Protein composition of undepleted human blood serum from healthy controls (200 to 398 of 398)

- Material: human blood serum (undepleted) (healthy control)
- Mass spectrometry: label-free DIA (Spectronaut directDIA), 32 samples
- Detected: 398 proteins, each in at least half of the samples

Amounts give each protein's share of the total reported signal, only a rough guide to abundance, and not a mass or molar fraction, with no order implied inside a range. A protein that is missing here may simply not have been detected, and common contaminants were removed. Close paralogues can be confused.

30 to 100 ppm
ADAMTS13; ANG; APOF; B2M; CA2; CETP; CFHR5; COLEC10; COLEC11; CRISP3; DBH; FCGBP; GAPDH; H4C1; HSPA5; IGHV1-18; IGHV1-46; IGHV3-73; IGLV2-18; IGLV3-9.
IGLV4-69; IGLV6-57; IL1RAP; LDHA; LYVE1; MAN1A1; MBL2; OAF; PCOLCE; PFN1; PPIA; PRDX2; QSOX1; SH3BGRL3; TAGLN2; TFRC; TGFBI; TIMP1; TMSB4X; TNXB.
TTR; TXN; VWF.

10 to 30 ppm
ADAMTSL4; ALDOA; ALDOB; ANPEP; APP; BLVRB; BST1; CALU; CAMP; CD109; CD163; CD93; CDH13; CFHR3; CHL1; CNTN1; COMP; CTBS; CTSG.
DSG2; ELANE; ENPP2; F13A1; FERMT3; FGB; FGG; FLNA; GGH; GNPTG; GSTO1; HSP90B1; HSPG2; ICAM2; IGFBP2; IGFBP4; IGFBP5; IGFBP6; IGHV1-45.
IGHV2-70D; IGKV2-30; IGKV5-2; IGLV3-27; ITGA2B; LCN2; LCP1; LDHB; MENT; MMP2; MMP9; MMRN1; MMRN2; MYH9; MYL6; NCAM1; PCSK9; PI16; PIGR.
PKM; PLXDC2; PRDX1; PRG2; PROCR; PTGDS; PTPRG; S100A6; SLC4A1; SPARC; SPTA1; STOM; TFPI; TLN1; TMEM132B; TREML1; TUBB1; VCAM1; VCL.

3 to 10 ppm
ABI3BP; ACTN1; ANGPTL3; BPGM; CACNA2D1; CALR; CAP1; CAVIN2; CDH1; CILP2; COL18A1; COL6A3; CORO1A; CPQ; CRP; CSF1R; DAG1; ENG; ENO1; F7; FHL1; FUCA1.
FUCA2; GP1BB; GSTP1; HSPA8; ICAM1; IGF1; IGF2R; IGKV1-5; IGLC7; INHBC; ITLN1; KIT; MAN2A1; MCAM; MEGF8; MSN; NID1; NOTCH3; NRP1; OGN; PARK7; PDLIM1.
PLEK; PNP; POSTN; PPIB; PTPRJ; PVR; RAN; RARRES2; RNASE1; RNASE4; RSU1; SELENBP1; SERPINE1; SLC2A1; TALDO1; TPM4; UMOD; VIM; WDR1; YWHAZ.

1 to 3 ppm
APOA5; ARHGDIB; CDC42; HEG1; IGHV2-70; ILK; ITGB3; LTA4H; LTBP1; PF4V1; PGK1; SPARCL1; SPTB; YWHAB; YWHAE.

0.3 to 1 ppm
GPI.